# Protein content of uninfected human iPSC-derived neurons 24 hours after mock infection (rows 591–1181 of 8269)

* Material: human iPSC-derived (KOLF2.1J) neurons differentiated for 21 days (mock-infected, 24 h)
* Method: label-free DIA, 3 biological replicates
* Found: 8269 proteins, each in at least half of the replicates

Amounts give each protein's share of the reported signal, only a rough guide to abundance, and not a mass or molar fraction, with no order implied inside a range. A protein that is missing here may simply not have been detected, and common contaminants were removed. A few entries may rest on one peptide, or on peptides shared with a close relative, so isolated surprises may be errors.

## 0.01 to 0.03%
* ABAT
* ABHD10
* ACIN1
* ACSL3
* ACSL4
* ACTR1B
* ADISSP
* ADSS2
* AGK
* AGPAT1
* AHCYL2
* AHSA1
* AIFM1
* AIMP2
* AK3
* AKR1E2
* AKR7A2/AKR7L
* ALDH4A1
* ALDH5A1
* ALDOC
* ALMS1
* AMPD2
* ANKFY1
* ANP32A/ANP32CP
* ANP32B
* AP1G1
* AP1M1
* AP3B1/AP3B2
* AP3D1
* AP3M1
* APEH
* API5
* APMAP
* APRT
* ARCN1
* ARF6
* ARFGEF1
* ARL8B
* ASAH1
* ASMTL
* ASNS
* ATAD1
* ATL1
* ATP1B3
* ATP2A2
* ATP5MJ
* ATP6AP1
* ATP6V0C
* ATP6V1D
* ATP6V1G1
* ATP6V1G2
* ATP9A
* ATXN10
* BCAM
* BCAP31
* BLVRA
* BSCL2
* BSG
* BTF3L4
* BZW1
* BZW2
* CAB39L/CAB39
* CACYBP
* CADM3
* CADPS
* CAMK2G
* CAMKV
* CAP2
* CAPN1
* CAPRIN1
* CARHSP1
* CARM1
* CASK
* CASP3
* CASP6
* CAT
* CBFB
* CBR1
* CBX5
* CCAR2
* CD200
* CDIPT
* CDK5
* CDV3
* CENPV
* CEP170
* CFL2
* CISD1
* CISD2
* CKAP5
* CLASP1
* CLIC4
* CLIP2
* CMAS
* CNP
* CNRIP1
* COMT
* COPB1
* COPB2
* COPG2
* COPS2
* COPS3
* COPS4
* COPS6
* COPZ1
* CORO1B
* CORO2B
* CORO7
* COX5B
* COX6C
* CPNE3
* CRK
* CRTAC1
* CSDE1
* CSE1L
* CSK
* CSNK2A2
* CSNK2A3/CSNK2A1
* CSNK2B
* CSTB
* CTNNB1
* CTNND1
* CTPS1/CTPS2
* CUL2
* CUL3
* CYB5R1
* CYFIP2
* CYP51A1
* CYTH3/CYTH2/CYTH1
* DAD1
* DBNL
* DCTN1
* DCTN4
* DDB1
* DDTL/DDT
* DDX1
* DDX3X/DDX3Y
* DDX6
* DENR
* DERL1
* DHCR7
* DHX15
* DIRAS1
* DLAT
* DLD
* DNAJA1
* DNAJA2
* DNAJB11
* DPP3
* DRAP1
* DTD1
* DYNC1I2
* DYNC1LI2
* DYNLRB1
* EBP
* ECH1
* EEF1B2
* EEF1D
* EFTUD2
* EHD3/EHD1
* EIF2B3
* EIF2S1
* EIF2S3/EIF2S3B
* EIF3A
* EIF3B
* EIF3CL/EIF3C
* EIF3E
* EIF4A3
* EIF4B
* EIF4E
* EIF4G1
* EIF4G2
* EIF4H
* EIF5
* ELAVL3
* ELOC
* EML4
* ENDOD1
* ENOPH1
* EPB41L3
* EPHB2
* EPRS1
* ERC1
* ERP29
* ERP44
* ETF1
* ETFB
* EWSR1
* FADS2
* FAHD1
* FAM98B
* FARSA
* FBLL1
* FBXO2
* FDFT1
* FKBP4
* FLNC
* FN3K
* FSD1
* FXR1
* FYN/SRC/YES1
* G3BP2
* G6PD
* GAA
* GAPVD1
* GART
* GATD3
* GDPD1
* GGH
* GLS
* GNA13
* GNAI1
* GNAI3
* GNAZ
* GNG2
* GNL1
* GNPDA1/GNPDA2
* GPD2
* GPHN
* GPS1
* GPX1
* GPX4
* GRHPR
* GSK3A/GSK3B
* GSPT1/GSPT2
* GSR
* GSS
* GSTM2/GSTM4/GSTM1
* GSTM3
* GSTO1
* H1-10
* HADHA
* HADHB
* HARS1/HARS2
* HDAC2
* HDGF
* HDGFL3
* HDHD2
* HIP1
* HM13
* HMGCS1
* HNRNPH2
* HNRNPLL
* HNRNPUL1
* HPRT1
* HSD17B12
* HSD17B4
* HSPH1
* HUWE1
* IARS2
* IGF2BP2
* IGF2BP3
* IMMT
* IMPDH2
* INS/INS-IGF2
* IPO7
* IPO9
* IRGQ
* ISOC1
* ITGB1
* ITPA
* KARS1
* KIDINS220
* KIF21A
* KIF2A
* KPNA2
* KPNA3
* KPNA6
* LAMP1
* LANCL1
* LANCL2
* LARP1
* LARS1
* LCMT1
* LETM1
* LINGO1
* LMAN1
* LMAN2
* LMNB2
* LNPK
* LONP1
* LPCAT1
* LRPPRC
* LRRC40
* LRRC47
* LRRK1
* LSAMP
* LSM4
* LSM8
* LSS
* LUC7L2
* LYPLA1
* LYPLA2
* MAGOH/MAGOHB
* MAP1A
* MAP1S
* MAP2K2/MAP2K1
* MAP2K4
* MAP2K6
* MAPK1
* MARK2
* MCTS1
* ME2
* MESD
* MINK1/MAP4K4/TNIK
* MPDU1
* MT-ATP6
* MTDH
* MTHFD1
* MTPN
* MVD
* MYADM
* MYG1
* MYH9
* MYL12A/MYL12B/MYL9
* MYO18A
* MYO1B
* NAMPT
* NAP1L1
* NAP1L4
* NAPA
* NARS1
* NAXE
* NCAM2
* NCKAP1
* NDRG4
* NDUFA4
* NDUFA9
* NDUFB10
* NDUFS1
* NDUFS2
* NDUFS3
* NDUFS4
* NDUFS7
* NDUFV1
* NECAP1
* NEDD4L
* NEDD8
* NEGR1
* NES
* NFASC
* NIPSNAP2
* NMT1
* NNT
* NOP58
* NOVA1
* NPTN
* NT5C2
* NUDC
* NUDT21
* OAT
* OCIAD2
* OGA
* OGDH
* OPA1
* OSBPL8
* P2RX3
* P4HB
* PA2G4
* PABPC4
* PABPN1/PABPN1L
* PACS1
* PAICS
* PAK1
* PARP1
* PCBP3
* PCYOX1
* PCYOX1L
* PDAP1
* PDCD6IP
* PDE6D
* PDHB
* PDIA4
* PDXP
* PEPD
* PFKL
* PFKP
* PHYHIPL
* PIN1
* PIP4K2B
* PITHD1
* PLBD2
* PLCG1
* PLCL1
* PLCXD3
* PLPPR1
* PLPPR3
* PLXNA1/PLXNA2
* PLXNA4
* PNP
* POR
* PPIL1
* PPME1
* PPP1CB
* PPP2R2A
* PPP2R5B
* PPP2R5D
* PPP2R5E
* PPP3CA
* PPP3CB/PPP3CA/PPP3CC
* PREP
* PREPL
* PRKACG
* PRKAR2A
* PRKCE
* PRKDC
* PRKG1
* PRKRA
* PRMT5
* PRPF19
* PSAP
* PSAT1
* PSMA2
* PSMA5
* PSMB5
* PSMB6
* PSMD1
* PSMD12
* PSMD13
* PSMD14
* PSMD3
* PSMD4
* PSMD6
* PSMD7
* PSPC1
* PTBP2
* PTPN1
* PTPRS
* QARS1
* QDPR
* QPRT
* RAB2B
* RAB3B
* RAB4A
* RAB5A
* RAB8A/RAB8B
* RABGAP1
* RANBP1
* RAP1GDS1
* RAP2C/RAP2B/RAP2A
* RBM39
* RBM4B/RBM4
* RBM8A
* RDH11
* REEP1
* REEP5
* RHEB
* RHOB
* RNPS1
* RO60
* RPL19
* RPL35A
* RPL5
* RPN2
* RPS12
* RPS19
* RPS21
* RPS29
* RPS6KA3
* RTCB
* SAFB
* SAMM50
* SAP18
* SAR1A
* SARM1
* SARNP
* SCAMP5
* SCCPDH
* SDCBP
* SDHA
* SDHB
* SEC11A
* SEC11C
* SEC22B
* SEC23A
* SEC31A
* SEPTIN9
* SERBP1
* SERPINH1
* SF1
* SF3B1
* SF3B2
* SF3B3
* SFXN1
* SH3BGRL
* SH3BGRL2
* SH3BGRL3
* SH3GLB1
* SHTN1
* SLC17A6
* SLC25A13
* SLC25A22
* SLC2A1
* SLC2A3/SLC2A14
* SLC7A5
* SMAP1
* SMS
* SNCA
* SNRPA1
* SNRPB
* SNRPD1
* SNRPG/SNRPGP15
* SNU13
* SNX12
* SNX4
* SOD1
* SOD2
* SPCS2
* SPOCK3
* SRCIN1
* SRM
* SRP9
* SRSF10
* SRSF11
* SRSF9
* SSBP1
* SSRP1
* STMN2
* STOML2
* STRAP
* STT3B
* STX1B
* SUCLG1
* SUGP2
* SUGT1
* SUMO4/SUMO2/SUMO3
* SURF4
* SV2A
* SYN1
* SYNGR3
* SYNJ1
* SYT11
* TARS3/TARS1
* TFAM
* TFG
* TIAL1/TIA1
* TIMM44
* TIPRL
* TMED2
* TMED9
* TMEFF1
* TMEM11
* TMEM167A
* TMEM30A
* TMEM33
* TMEM97
* TMPO
* TMSB10
* TMX4
* TNPO1
* TOLLIP
* TOP2B
* TP53BP1
* TPM4
* TRA2B
* TRIO
* TWF1
* TXN
* TXNDC17
* TXNRD1
* U2AF1
* UBE2D3/UBE2D2
* UBE2I
* UBE2L3/UBE2L5
* UBE2M
* UBFD1
* UGGT1
* UGP2
* UQCR10
* UQCRC1
* UQCRC2
* UQCRFS1/UQCRFS1P1
* USO1
* USP9Y/USP9X
* VARS1
* VBP1
* VCL
* VKORC1L1
* VPS26B
* VPS29
* VPS4A
* VTA1
* WDR37
* WDR47
* WDR77
* WDR82
* XPNPEP1
* XPO1
* YBX1/YBX3/YBX2
* YKT6
* ZC2HC1A